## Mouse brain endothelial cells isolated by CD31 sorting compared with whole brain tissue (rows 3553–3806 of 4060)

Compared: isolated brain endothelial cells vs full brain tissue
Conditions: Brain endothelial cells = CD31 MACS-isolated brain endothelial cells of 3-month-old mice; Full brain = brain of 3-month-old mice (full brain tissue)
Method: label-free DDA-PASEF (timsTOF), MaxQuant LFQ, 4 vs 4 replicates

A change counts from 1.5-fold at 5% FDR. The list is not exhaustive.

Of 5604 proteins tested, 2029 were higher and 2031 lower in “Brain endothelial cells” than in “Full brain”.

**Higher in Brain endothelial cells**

| symbol | protein id | protein | fold | consistent replicates |
| --- | --- | --- | --- | --- |
| Qars1 | Q8BML9 | Glutamine--tRNA ligase | 1.8x | 4/4 |
| Sdf4 | Q61112 | 45 kDa calcium-binding protein | 1.8x | 4/4 |
| Mtpap | Q9D0D3 | Poly(A) RNA polymerase, mitochondrial | 1.8x | 4/4 |
| Gtf2f1 | Q3THK3 | General transcription factor IIF subunit 1 | 1.8x | 4/4 |
| Copa | Q8CIE6 | Coatomer subunit alpha | 1.8x | 4/4 |
| Sart3 | Q9JLI8 | Spliceosome associated factor 3, U4/U6 recycling protein | 1.8x | 4/4 |
| Lrp8 | Q924X6 | Low-density lipoprotein receptor-related protein 8 | 1.8x | 4/4 |
| Lrrc59 | Q922Q8 | Leucine-rich repeat-containing protein 59 | 1.8x | 4/4 |
| Klc4 | Q9DBS5 | Kinesin light chain 4 | 1.8x | 4/4 |
| Rps12 | P63323 | Small ribosomal subunit protein eS12 | 1.8x | 4/4 |
| Tmem230 | Q8CIB6 | Transmembrane protein 230 | 1.8x | 3/3 |
| Hyou1 | Q9JKR6 | Hypoxia up-regulated protein 1 | 1.8x | 4/4 |
| Rps3 | P62908 | Small ribosomal subunit protein uS3 | 1.8x | 4/4 |
| Adnp | Q9Z103 | Activity-dependent neuroprotector homeobox protein | 1.8x | 4/4 |
| Rpl8 | P62918 | Large ribosomal subunit protein uL2 | 1.8x | 4/4 |
| Ndc1 | Q8VCB1 | Nucleoporin NDC1 | 1.8x | 4/4 |
| Slc25a1 | Q8JZU2 | Tricarboxylate transport protein, mitochondrial | 1.8x | 4/4 |
| Anxa6 | P14824 | Annexin A6 | 1.8x | 4/4 |
| Q9D7E4 | Q9D7E4 | UPF0449 protein C19orf25 homolog | 1.8x | 4/4 |
| Pla2g15 | Q8VEB4 | Lysosomal phospholipase A and acyltransferase | 1.8x | 4/4 |
| Nedd4 | P46935 | E3 ubiquitin-protein ligase NEDD4 | 1.8x | 4/4 |
| Hint2 | Q9D0S9 | Adenosine 5'-monophosphoramidase HINT2 | 1.8x | 4/4 |
| Nsun2 | Q1HFZ0 | RNA cytosine C(5)-methyltransferase NSUN2 | 1.8x | 4/4 |
| Tmem229a | B9EJI9 | Transmembrane protein 229A | 1.8x | 4/4 |
| Emc8 | O70378 | ER membrane protein complex subunit 8 | 1.8x | 4/4 |
| Plaat3 | Q8R3U1 | Phospholipase A and acyltransferase 3 | 1.8x | 4/4 |
| Acbd3 | Q8BMP6 | Golgi resident protein GCP60 | 1.8x | 4/4 |
| Ap1s2 | Q9DB50 | AP-1 complex subunit sigma-2 | 1.8x | 4/4 |
| Lgmn | O89017 | Legumain | 1.8x | 4/4 |
| Pcbd2 | Q9CZL5 | Pterin-4-alpha-carbinolamine dehydratase 2 | 1.8x | 4/4 |
| Rpl13a | P19253 | Large ribosomal subunit protein uL13 | 1.8x | 4/4 |
| Chmp1a | Q921W0 | Charged multivesicular body protein 1a | 1.8x | 4/4 |
| Fam210b | Q9D8B6 | Protein FAM210B, mitochondrial | 1.8x | 3/3 |
| Golm2 | Q6P2L7 | Protein GOLM2 | 1.8x | 4/4 |
| Sub1 | P11031 | Activated RNA polymerase II transcriptional coactivator p15 | 1.8x | 4/4 |
| Glg1 | Q61543 | Golgi apparatus protein 1 | 1.8x | 4/4 |
| Copb1 | Q9JIF7 | Coatomer subunit beta | 1.8x | 4/4 |
| Dmd | P11531 | Dystrophin | 1.8x | 4/4 |
| Ago2 | Q8CJG0 | Protein argonaute-2 | 1.8x | 4/4 |
| Rpl10/Rpl10l | Q6ZWV3 | Large ribosomal subunit protein uL16 | 1.8x | 4/4 |
| Q8VE95 | Q8VE95 | UPF0598 protein C8orf82 homolog | 1.8x | 4/4 |
| Rpa1 | Q8VEE4 | Replication protein A 70 kDa DNA-binding subunit | 1.8x | 4/4 |
| Plcg1 | Q62077 | 1-phosphatidylinositol 4,5-bisphosphate phosphodiesterase gamma-1 | 1.8x | 4/4 |
| Rpl4 | Q9D8E6 | Large ribosomal subunit protein uL4 | 1.8x | 4/4 |
| Hspa2 | P17156 | Heat shock-related 70 kDa protein 2 | 1.8x | 4/4 |
| Msmo1 | Q9CRA4 | Methylsterol monooxygenase 1 | 1.8x | 4/4 |
| Ilvbl | Q8BU33 | 2-hydroxyacyl-CoA lyase 2 | 1.8x | 4/4 |
| Ctdp1 | Q7TSG2 | RNA polymerase II subunit A C-terminal domain phosphatase | 1.8x | 4/4 |
| Pigs | Q6PD26 | GPI-anchor transamidase component PIGS | 1.8x | 4/4 |
| Scly | Q9JLI6 | Selenocysteine lyase | 1.8x | 4/4 |
| Ddx50 | Q99MJ9 | ATP-dependent RNA helicase DDX50 | 1.8x | 4/4 |
| Vps4b | P46467 | Vacuolar protein sorting-associated protein 4B | 1.8x | 4/4 |
| Nme7 | Q9QXL8 | Nucleoside diphosphate kinase homolog 7 | 1.8x | 4/4 |
| Jagn1 | Q5XKN4 | Protein jagunal homolog 1 | 1.8x | 4/4 |
| Scfd1 | Q8BRF7 | Sec1 family domain-containing protein 1 | 1.8x | 4/4 |
| Mtmr6 | Q8VE11 | Phosphatidylinositol-3,5-bisphosphate 3-phosphatase MTMR6 | 1.8x | 4/4 |
| Acadsb | Q9DBL1 | Short/branched chain specific acyl-CoA dehydrogenase, mitochondrial | 1.8x | 4/4 |
| Myl12b | Q3THE2 | Myosin regulatory light chain 12B | 1.8x | 4/4 |
| Xxylt1 | Q3U4G3 | Xyloside xylosyltransferase 1 | 1.8x | 4/4 |
| Mmaa | Q8C7H1 | Methylmalonic aciduria type A homolog, mitochondrial | 1.8x | 4/4 |
| Rplp0 | P14869 | Large ribosomal subunit protein uL10 | 1.8x | 4/4 |
| Ctc1 | Q5SUQ9 | CST complex subunit CTC1 | 1.8x | 4/4 |
| Men1 | O88559 | Menin | 1.8x | 4/4 |
| Cdk5rap3 | Q99LM2 | CDK5 regulatory subunit-associated protein 3 | 1.8x | 4/4 |
| Acsl3 | Q9CZW4 | Fatty acid CoA ligase Acsl3 | 1.8x | 4/4 |
| Hnrnpa0 | Q9CX86 | Heterogeneous nuclear ribonucleoprotein A0 | 1.8x | 4/4 |
| Exosc4 | Q921I9 | Exosome complex component RRP41 | 1.8x | 4/4 |
| Lamp1 | P11438 | Lysosome-associated membrane glycoprotein 1 | 1.8x | 4/4 |
| Pabpn1 | Q8CCS6 | Polyadenylate-binding protein 2 | 1.8x | 4/4 |
| Cog5 | Q8C0L8 | Conserved oligomeric Golgi complex subunit 5 | 1.8x | 4/4 |
| Mccc2 | Q3ULD5 | Methylcrotonoyl-CoA carboxylase beta chain, mitochondrial | 1.8x | 4/4 |
| Mcee | Q9D1I5 | Methylmalonyl-CoA epimerase, mitochondrial | 1.8x | 4/4 |
| Cyth3 | O08967 | Cytohesin-3 | 1.8x | 4/4 |
| RtcA | Q9D7H3 | RNA 3'-terminal phosphate cyclase | 1.8x | 4/4 |
| Eif3g | Q9Z1D1 | Eukaryotic translation initiation factor 3 subunit G | 1.8x | 4/4 |
| Acss1 | Q99NB1 | Acetyl-coenzyme A synthetase 2-like, mitochondrial | 1.8x | 4/4 |
| Bclaf1 | Q8K019 | Bcl-2-associated transcription factor 1 | 1.8x | 4/4 |
| Stoml2 | Q99JB2 | Stomatin-like protein 2, mitochondrial | 1.8x | 4/4 |
| Agpat3 | Q9D517 | 1-acyl-sn-glycerol-3-phosphate acyltransferase gamma | 1.8x | 4/4 |
| Rps27l | Q6ZWY3 | Small ribosomal subunit protein eS27-like | 1.7x | 3/3 |
| Hnrnph3 | D3Z3N4 | Heterogeneous nuclear ribonucleoprotein H3 | 1.7x | 4/4 |
| Slc25a40 | Q8BGP6 | Mitochondrial glutathione transporter SLC25A40 | 1.7x | 4/4 |
| Psme2 | P97372 | Proteasome activator complex subunit 2 | 1.7x | 4/4 |
| Preb | Q9WUQ2 | Guanine nucleotide-exchange factor SEC12 | 1.7x | 4/4 |
| Macrod1 | Q922B1 | ADP-ribose glycohydrolase MACROD1 | 1.7x | 4/4 |
| Hdhd5 | Q91WM2 | Haloacid dehalogenase-like hydrolase domain-containing 5 | 1.7x | 4/4 |
| Stx7 | O70439 | Syntaxin-7 | 1.7x | 4/4 |
| Ube2g1 | P62254 | Ubiquitin-conjugating enzyme E2 G1 | 1.7x | 4/4 |
| Fbxo22 | Q78JE5 | F-box only protein 22 | 1.7x | 4/4 |
| Dcps | Q9DAR7 | m7GpppX diphosphatase | 1.7x | 4/4 |
| Kif5b | Q61768 | Kinesin-1 heavy chain | 1.7x | 4/4 |
| Dnpep | Q9Z2W0 | Aspartyl aminopeptidase | 1.7x | 4/4 |
| Pde5a | Q8CG03 | cGMP-specific 3',5'-cyclic phosphodiesterase | 1.7x | 4/4 |
| Abcb10 | Q9JI39 | ATP-binding cassette sub-family B member 10, mitochondrial | 1.7x | 4/4 |
| Ctsb | P10605 | Cathepsin B | 1.7x | 4/4 |
| Vwa8 | Q8CC88 | von Willebrand factor A domain-containing protein 8 | 1.7x | 4/4 |
| Pgrmc1 | O55022 | Membrane-associated progesterone receptor component 1 | 1.7x | 4/4 |
| Jak1 | P52332 | Tyrosine-protein kinase JAK1 | 1.7x | 4/4 |
| Rpl13 | P47963 | Large ribosomal subunit protein eL13 | 1.7x | 4/4 |
| Pcif1 | P59114 | mRNA (2'-O-methyladenosine-N(6)-)-methyltransferase | 1.7x | 4/4 |
| Dr1 | Q91WV0 | Protein Dr1 | 1.7x | 4/4 |
| Syne1 | Q6ZWR6 | Nesprin-1 | 1.7x | 4/4 |
| Csk | P41241 | Tyrosine-protein kinase CSK | 1.7x | 4/4 |
| Cept1 | Q8BGS7 | Choline/ethanolaminephosphotransferase 1 | 1.7x | 4/4 |
| Msh6 | P54276 | DNA mismatch repair protein Msh6 | 1.7x | 4/4 |
| Tatdn1 | Q6P8M1 | Deoxyribonuclease TATDN1 | 1.7x | 4/4 |
| Agpat4 | Q8K4X7 | 1-acyl-sn-glycerol-3-phosphate acyltransferase delta | 1.7x | 4/4 |
| Rps20 | P60867 | Small ribosomal subunit protein uS10 | 1.7x | 4/4 |
| Il6st | Q00560 | Interleukin-6 receptor subunit beta | 1.7x | 4/4 |
| Rbm14 | Q8C2Q3 | RNA-binding protein 14 | 1.7x | 4/4 |
| Nsdhl | Q9R1J0 | Sterol-4-alpha-carboxylate 3-dehydrogenase, decarboxylating | 1.7x | 4/4 |
| Ptdss2 | Q9Z1X2 | Phosphatidylserine synthase 2 | 1.7x | 3/3 |
| Stx4 | P70452 | Syntaxin-4 | 1.7x | 4/4 |
| Adcy6 | Q01341 | Adenylate cyclase type 6 | 1.7x | 4/4 |
| Mrps30 | Q9D0G0 | Large ribosomal subunit protein mL65 | 1.7x | 4/4 |
| Acp2 | P24638 | Lysosomal acid phosphatase | 1.7x | 4/4 |
| Hdgf | P51859 | Hepatoma-derived growth factor | 1.7x | 4/4 |
| Polr2i | P60898 | DNA-directed RNA polymerase II subunit RPB9 | 1.7x | 4/4 |
| Nrip2 | Q9JHR9 | Nuclear receptor-interacting protein 2 | 1.7x | 4/4 |
| Cbl | P22682 | E3 ubiquitin-protein ligase CBL | 1.7x | 4/4 |
| Taldo1 | Q93092 | Transaldolase | 1.7x | 4/4 |
| Anapc1 | P53995 | Anaphase-promoting complex subunit 1 | 1.7x | 4/4 |
| Ppil1 | Q9D0W5 | Peptidyl-prolyl cis-trans isomerase-like 1 | 1.7x | 4/4 |
| Txndc5 | Q91W90 | Thioredoxin domain-containing protein 5 | 1.7x | 4/4 |
| Arfgap3 | Q9D8S3 | ADP-ribosylation factor GTPase-activating protein 3 | 1.7x | 4/4 |
| Anapc2 | Q8BZQ7 | Anaphase-promoting complex subunit 2 | 1.7x | 4/4 |
| Isoc2a | P85094 | Isochorismatase domain-containing protein 2A | 1.7x | 4/4 |

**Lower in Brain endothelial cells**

| gene | accession | description | fold | consistent replicates |
| --- | --- | --- | --- | --- |
| Uba6 | Q8C7R4 | Ubiquitin-like modifier-activating enzyme 6 | 1.8x | 4/4 |
| Gba2 | Q69ZF3 | Non-lysosomal glucosylceramidase | 1.8x | 4/4 |
| Gss | P51855 | Glutathione synthetase | 1.8x | 4/4 |
| Vta1 | Q9CR26 | Vacuolar protein sorting-associated protein VTA1 homolog | 1.8x | 4/4 |
| Phpt1 | Q9DAK9 | 14 kDa phosphohistidine phosphatase | 1.8x | 4/4 |
| Psmd4 | O35226 | 26S proteasome non-ATPase regulatory subunit 4 | 1.7x | 4/4 |
| Minpp1 | Q9Z2L6 | Multiple inositol polyphosphate phosphatase 1 | 1.7x | 4/4 |
| Cmpk1 | Q9DBP5 | UMP-CMP kinase | 1.7x | 4/4 |
| Atp5f1c | Q91VR2 | ATP synthase F(1) complex subunit gamma, mitochondrial | 1.7x | 4/4 |
| Dync1li2 | Q6PDL0 | Cytoplasmic dynein 1 light intermediate chain 2 | 1.7x | 4/4 |
| Apoe | P08226 | Apolipoprotein E | 1.7x | 4/4 |
| Nedd8 | P29595 | Ubiquitin-like protein NEDD8 | 1.7x | 4/4 |
| Cap1 | P40124 | Adenylyl cyclase-associated protein 1 | 1.7x | 4/4 |
| Mcrip1 | Q3UGS4 | Mapk-regulated corepressor-interacting protein 1 | 1.7x | 4/4 |
| Thop1 | Q8C1A5 | Thimet oligopeptidase | 1.7x | 4/4 |
| Trappc1 | Q5NCF2 | Trafficking protein particle complex subunit 1 | 1.7x | 4/4 |
| Ppat | Q8CIH9 | Amidophosphoribosyltransferase | 1.7x | 4/4 |
| Glo1 | Q9CPU0 | Lactoylglutathione lyase | 1.7x | 4/4 |
| Vps33b | P59016 | Vacuolar protein sorting-associated protein 33B | 1.7x | 4/4 |
| Rab2a | P53994 | Ras-related protein Rab-2A | 1.7x | 4/4 |
| Capza2 | P47754 | F-actin-capping protein subunit alpha-2 | 1.7x | 4/4 |
| Mcu | Q3UMR5 | Calcium uniporter protein, mitochondrial | 1.7x | 4/4 |
| Miga1 | Q4QQM5 | Mitoguardin 1 | 1.7x | 4/4 |
| Huwe1 | Q7TMY8 | E3 ubiquitin-protein ligase HUWE1 | 1.7x | 4/4 |
| Atl2 | Q6PA06 | Atlastin-2 | 1.7x | 4/4 |
| Wdr26 | Q8C6G8 | WD repeat-containing protein 26 | 1.7x | 4/4 |
| Grhpr | Q91Z53 | Glyoxylate reductase/hydroxypyruvate reductase | 1.7x | 4/4 |
| Faf1 | P54731 | FAS-associated factor 1 | 1.7x | 4/4 |
| Gmppa | Q922H4 | Mannose-1-phosphate guanylyltransferase regulatory subunit alpha | 1.7x | 4/4 |
| Txnl1 | Q8CDN6 | Thioredoxin-like protein 1 | 1.7x | 4/4 |
| Adss2 | P46664 | Adenylosuccinate synthetase isozyme 2 | 1.7x | 4/4 |
| Cmas | Q99KK2 | N-acylneuraminate cytidylyltransferase | 1.7x | 4/4 |
| Psma4 | Q9R1P0 | Proteasome subunit alpha type-4 | 1.7x | 4/4 |
| Rab1a | P62821 | Ras-related protein Rab-1A | 1.7x | 4/4 |
| Prdx5 | P99029 | Peroxiredoxin-5, mitochondrial | 1.7x | 4/4 |
| Uqcrfs1 | Q9CR68 | Cytochrome b-c1 complex subunit Rieske, mitochondrial | 1.7x | 4/4 |
| Pef1 | Q8BFY6 | Peflin | 1.7x | 4/4 |
| Them6 | Q80ZW2 | Protein THEM6 | 1.7x | 4/4 |
| Smdt1 | Q9DB10 | Essential MCU regulator, mitochondrial | 1.7x | 4/4 |
| Psph | Q99LS3 | Phosphoserine phosphatase | 1.7x | 4/4 |
| Uqcrb | Q9D855 | Cytochrome b-c1 complex subunit 7 | 1.7x | 4/4 |
| Map2k6 | P70236 | Dual specificity mitogen-activated protein kinase kinase 6 | 1.7x | 4/4 |
| Mars2 | Q499X9 | Methionine--tRNA ligase, mitochondrial | 1.7x | 4/4 |
| Nav1 | Q8CH77 | Neuron navigator 1 | 1.7x | 3/3 |
| Nsfl1c | Q9CZ44 | NSFL1 cofactor p47 | 1.7x | 4/4 |
| Mtor | Q9JLN9 | Serine/threonine-protein kinase mTOR | 1.7x | 4/4 |
| Scamp3 | O35609 | Secretory carrier-associated membrane protein 3 | 1.7x | 4/4 |
| Aamdc | Q8R0P4 | Mth938 domain-containing protein | 1.7x | 2/2 |
| Cisd3 | B1AR13 | CDGSH iron-sulfur domain-containing protein 3, mitochondrial | 1.7x | 4/4 |
| Aimp2 | Q8R010 | Aminoacyl tRNA synthase complex-interacting multifunctional protein 2 | 1.7x | 4/4 |
| Gopc | Q8BH60 | Golgi-associated PDZ and coiled-coil motif-containing protein | 1.7x | 4/4 |
| Cbr1 | P48758 | Carbonyl reductase [NADPH] 1 | 1.7x | 4/4 |
| Rdh14 | Q9ERI6 | Retinol dehydrogenase 14 | 1.7x | 4/4 |
| Dmac2l | Q9CRA7 | ATP synthase subunit s, mitochondrial | 1.7x | 4/4 |
| Eif3h | Q91WK2 | Eukaryotic translation initiation factor 3 subunit H | 1.7x | 4/4 |
| Ldhd | Q7TNG8 | Probable D-lactate dehydrogenase, mitochondrial | 1.7x | 4/4 |
| Ndufv2 | Q9D6J6 | NADH dehydrogenase [ubiquinone] flavoprotein 2, mitochondrial | 1.7x | 4/4 |
| Ndufb8 | Q9D6J5 | NADH dehydrogenase [ubiquinone] 1 beta subcomplex subunit 8, mitochondrial | 1.7x | 4/4 |
| Tubb5 | P99024 | Tubulin beta-5 chain | 1.7x | 4/4 |
| Ptpn11 | P35235 | Tyrosine-protein phosphatase non-receptor type 11 | 1.7x | 4/4 |
| Plpbp | Q9Z2Y8 | Pyridoxal phosphate homeostasis protein | 1.7x | 4/4 |
| Auh | Q9JLZ3 | Methylglutaconyl-CoA hydratase, mitochondrial | 1.7x | 4/4 |
| Atp8a1 | P70704 | Phospholipid-transporting ATPase IA | 1.7x | 4/4 |
| Nae1 | Q8VBW6 | NEDD8-activating enzyme E1 regulatory subunit | 1.7x | 4/4 |
| Pde6d | O55057 | Retinal rod rhodopsin-sensitive cGMP 3',5'-cyclic phosphodiesterase subunit delta | 1.7x | 4/4 |
| Bcs1l | Q9CZP5 | Mitochondrial chaperone BCS1 | 1.7x | 4/4 |
| Stx16 | Q8BVI5 | Syntaxin-16 | 1.7x | 4/4 |
| Slc30a9 | Q5IRJ6 | Proton-coupled zinc antiporter SLC30A9, mitochondrial | 1.7x | 4/4 |
| Ube2n | P61089 | Ubiquitin-conjugating enzyme E2 N | 1.7x | 4/4 |
| Prrc2b | Q7TPM1 | Protein PRRC2B | 1.7x | 4/4 |
| Dlst | Q9D2G2 | Dihydrolipoyllysine-residue succinyltransferase component of 2-oxoglutarate dehydrogenase complex, mitochondrial | 1.7x | 4/4 |
| Ndufs7 | Q9DC70 | NADH dehydrogenase [ubiquinone] iron-sulfur protein 7, mitochondrial | 1.7x | 4/4 |
| Tom1 | O88746 | Target of Myb1 membrane trafficking protein | 1.7x | 4/4 |
| Slc4a8 | Q8JZR6 | Electroneutral sodium bicarbonate exchanger 1 | 1.7x | 3/3 |
| Jph3 | Q9ET77 | Junctophilin-3 | 1.7x | 3/3 |
| Lyplal1 | Q3UFF7 | Lysophospholipase-like protein 1 | 1.7x | 4/4 |
| Apoo | Q9DCZ4 | MICOS complex subunit Mic26 | 1.7x | 4/4 |
| Setd3 | Q91WC0 | Actin-histidine N-methyltransferase | 1.7x | 4/4 |
| Rab9b | Q8BHH2 | Ras-related protein Rab-9B | 1.7x | 2/2 |
| Fam114a2 | Q8VE88 | Protein FAM114A2 | 1.7x | 4/4 |
| Gstp1/Gstp2 | P19157 | Glutathione S-transferase P 1 | 1.7x | 4/4 |
| Atp1a1 | Q8VDN2 | Sodium/potassium-transporting ATPase subunit alpha-1 | 1.7x | 4/4 |
| Wdr11 | Q8K1X1 | WD repeat-containing protein 11 | 1.7x | 4/4 |
| Ntaq1 | Q80WB5 | Protein N-terminal glutamine amidohydrolase | 1.7x | 2/2 |
| Tpmt | O55060 | Thiopurine S-methyltransferase | 1.7x | 4/4 |
| Sfxn3 | Q91V61 | Sideroflexin-3 | 1.7x | 4/4 |
| Cuta | Q9CQ89 | Protein CutA | 1.7x | 4/4 |
| Borcs7 | Q9CRC6 | BLOC-1-related complex subunit 7 | 1.7x | 4/4 |
| Eif2b4 | Q61749 | Translation initiation factor eIF2B subunit delta | 1.7x | 4/4 |
| Glrx | Q9QUH0 | Glutaredoxin-1 | 1.7x | 4/4 |
| Pomgnt2 | Q8BW41 | Protein O-linked-mannose beta-1,4-N-acetylglucosaminyltransferase 2 | 1.7x | 4/4 |
| Ndufs2 | Q91WD5 | NADH dehydrogenase [ubiquinone] iron-sulfur protein 2, mitochondrial | 1.7x | 4/4 |
| Dctn2 | Q99KJ8 | Dynactin subunit 2 | 1.7x | 4/4 |
| Ociad2 | Q9D8W7 | OCIA domain-containing protein 2 | 1.7x | 4/4 |
| Acyp1 | P56376 | Acylphosphatase-1 | 1.7x | 4/4 |
| Tiprl | Q8BH58 | TIP41-like protein | 1.7x | 4/4 |
| Slc27a4 | Q91VE0 | Long-chain fatty acid transport protein 4 | 1.7x | 4/4 |
| Sugt1 | Q9CX34 | Protein SGT1 homolog | 1.7x | 4/4 |
| F8a1 | Q00558 | 40-kDa huntingtin-associated protein | 1.7x | 4/4 |
| Pura | P42669 | Transcriptional activator protein Pur-alpha | 1.7x | 4/4 |
| Sdr39u1 | Q5M8N4 | Epimerase family protein SDR39U1 | 1.7x | 4/4 |
| Cdc42bpa | Q3UU96 | Serine/threonine-protein kinase MRCK alpha | 1.6x | 4/4 |
| Strn3 | Q9ERG2 | Striatin-3 | 1.6x | 4/4 |
| Grcc10 | O35127 | Protein C10 | 1.6x | 4/4 |
| Hax1 | O35387 | HCLS1-associated protein X-1 | 1.6x | 4/4 |
| Hddc2 | Q3SXD3 | 5'-deoxynucleotidase HDDC2 | 1.6x | 4/4 |
| Cul5 | Q9D5V5 | Cullin-5 | 1.6x | 4/4 |
| Ttc1 | Q91Z38 | Tetratricopeptide repeat protein 1 | 1.6x | 4/4 |
| Uba3 | Q8C878 | NEDD8-activating enzyme E1 catalytic subunit | 1.6x | 4/4 |
| Omg | Q63912 | Oligodendrocyte-myelin glycoprotein | 1.6x | 4/4 |
| Dnaja4 | Q9JMC3 | DnaJ homolog subfamily A member 4 | 1.6x | 4/4 |
| Ift22 | Q9DAI2 | Intraflagellar transport protein 22 homolog | 1.6x | 4/4 |
| Clcn2 | Q9R0A1 | Chloride channel protein 2 | 1.6x | 2/2 |
| C1qb | P14106 | Complement C1q subcomponent subunit B | 1.6x | 4/4 |
| Lrrc47 | Q505F5 | Leucine-rich repeat-containing protein 47 | 1.6x | 4/4 |
| Psmd6 | Q99JI4 | 26S proteasome non-ATPase regulatory subunit 6 | 1.6x | 4/4 |
| Vapb | Q9QY76 | Vesicle-associated membrane protein-associated protein B | 1.6x | 4/4 |
| Aktip | Q64362 | AKT-interacting protein | 1.6x | 4/4 |
| Carhsp1 | Q9CR86 | Calcium-regulated heat stable protein 1 | 1.6x | 4/4 |
| Ubr4 | A2AN08 | E3 ubiquitin-protein ligase UBR4 | 1.6x | 4/4 |
| Hsd17b7 | O88736 | 3-keto-steroid reductase/17-beta-hydroxysteroid dehydrogenase 7 | 1.6x | 3/3 |
| Dpy30 | Q99LT0 | Protein dpy-30 homolog | 1.6x | 4/4 |
| Atp5mk | Q78IK2 | ATP synthase F(0) complex subunit k, mitochondrial | 1.6x | 4/4 |
| Actr2 | P61161 | Actin-related protein 2 | 1.6x | 4/4 |
| Nceh1 | Q8BLF1 | Neutral cholesterol ester hydrolase 1 | 1.6x | 4/4 |
| Creld1 | Q91XD7 | Protein disulfide isomerase Creld1 | 1.6x | 4/4 |
| Hsbp1 | Q9CQZ1 | Heat shock factor-binding protein 1 | 1.6x | 4/4 |